**Isovaleric acid**

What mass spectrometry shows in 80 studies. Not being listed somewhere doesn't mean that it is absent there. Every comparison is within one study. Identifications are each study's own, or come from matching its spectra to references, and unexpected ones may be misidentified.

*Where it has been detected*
- blood plasma (Homo sapiens): 13 studies
- feces (Homo sapiens): 10 studies
- feces (Mus musculus): 10 studies
- blood serum (Homo sapiens): 8 studies
- blood serum (Mus musculus): 8 studies
- cecal contents (Mus musculus): 6 studies
- blood plasma (Mus musculus): 5 studies
- feces (microbial community with Homo sapiens): 5 studies
- stool (Homo sapiens): 2 studies
- cecum (Mus musculus): 2 studies
- feces (Rattus norvegicus): 2 studies
- whole body (Drosophila melanogaster): 1 study
- whole body (Drosophila pseudoobscura): 1 study
- whole body (Drosophila sechellia): 1 study
- whole body (Drosophila simulans): 1 study
- colon (Homo sapiens): 1 study
- blood serum (Homo sapiens with Plasmodium falciparum): 1 study
- esophageal mucosa (Homo sapiens): 1 study
- cerebrospinal fluid (Homo sapiens): 1 study
- cecal contents (Mesocricetus auratus): 1 study
- bone marrow (Mus musculus): 1 study
- intestine (Mus musculus): 1 study
- liver (Mus musculus): 1 study
- feces (Mus musculus with Bacteroides acidifaciens): 1 study
- feces (Mus musculus with Clostridia): 1 study
- feces (Mus musculus with Escherichia coli): 1 study
- colon (Mus musculus): 1 study
- blood plasma (Mus musculus with Plasmodium chabaudi): 1 study
- kidney (Mus musculus): 1 study
- cecum (Mus musculus with Escherichia coli): 1 study
- cecum (Mus musculus with microbial community): 1 study
- colon contents (Mus musculus): 1 study
- colon mucosa (Mus musculus): 1 study
- distal small intestine contents (Mus musculus): 1 study
- feces (Mus musculus with Limosilactobacillus reuteri): 1 study
- rumen fluid (Ovis aries): 1 study
- fruit (Phoenix dactylifera): 1 study
- cerebral cortex (Rattus norvegicus): 1 study
- blood plasma (Rattus norvegicus): 1 study
- cultured cells (Trypanosoma brucei brucei): 1 study
- gut (microbial community with Mus musculus): 1 study
- cecal contents (microbial community with Mus musculus): 1 study
- feces (microbial community with Mus musculus): 1 study

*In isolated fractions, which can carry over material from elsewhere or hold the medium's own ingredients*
- cultured cells, culture medium (Eggerthella lenta): 1 study
- culture medium (Homo sapiens): 1 study
- brain, tissue homogenate supernatant (Mus musculus with Staphylococcus aureus): 1 study
- galea, tissue homogenate supernatant (Mus musculus with Staphylococcus aureus): 1 study
- periprosthetic tissue, tissue homogenate supernatant (Mus musculus with Staphylococcus aureus): 1 study
- reactor water, culture medium (microbial community): 1 study

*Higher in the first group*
- blood plasma of healthy adults with overweight or obesity | high-dose glucagon vs placebo, both at 71 h of infusion | 1.5x (n=10)
- serum of adults | type 2 diabetes mellitus vs healthy control | 1.6x (n=100)
- cecal content of cefoperazone-treated adult C57BL/6 mice | 24 h after C. difficile challenge vs before challenge | 5.1x (n=7)
- cecal content of cefoperazone-treated adult C57BL/6 mice | 30 h after C. difficile challenge vs before challenge | 33x (n=7)
- cecal contents of mice | 36 °C vs 22 °C ambient temperature for 7 days | 1.6x (n=10)
- cecal contents of BALB/c mice colonized with a 14-member synthetic human gut microbiota vs cecal contents of germ-free BALB/c mice | 14SM colonization vs germ-free, both on fiber-free diet | 21x (n=4)
- culture supernatant of Eggerthella lenta grown in defined EDM1 medium | 1 mM acetate vs no added acetate, strain AB8n2, 47.5 h | 2.7x (n=3)
- luminal contents of the distal small intestine of C57BL/6 mice | amoxicillin vs vehicle | 5.7x (n=6)
- human feces | new-onset rheumatoid arthritis vs healthy controls | 1.5x (n=16)
- fecal pellets of mice | SCFA diet vs control diet | 6.8x (n=3)

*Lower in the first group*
- cecal content of C57BL/6 mice | C. difficile 630 infection vs mock infection, both after cefoperazone | 11x (n=5)
- cecal content of C57BL/6 mice | C. difficile VPI 10463 infection vs mock infection, both after cefoperazone | 4.5x (n=5)
- luminal contents of the cecum of C57BL/6 mice | amoxicillin vs vehicle | 13x (n=6)
- cecal contents of specific-pathogen-free female BALB/c mice | fiber-rich diet vs fiber-free diet | 1.9x (n=4)
- cecal contents of BALB/c mice colonized with a 14-member synthetic human gut microbiota | fiber-rich vs fiber-free diet, both colonized with 14SM | quantified only in 14SM fiber-free (n=4)
- feces of mice | germ-free vs conventionally raised, both given water | 12x (n=4)
- feces of mice | germ-free vs conventionally raised, both given CMC | 8.7x (n=4)
- feces of mice | germ-free vs conventionally raised, both given P80 | 21x (n=4)
- feces of germ-free C57BL/6 mice | Escherichia coli colonization vs germ-free | 2.4x (n=3)
- intestine of adult mice | allogeneic bone marrow transplant vs naive | 2.5x (n=4)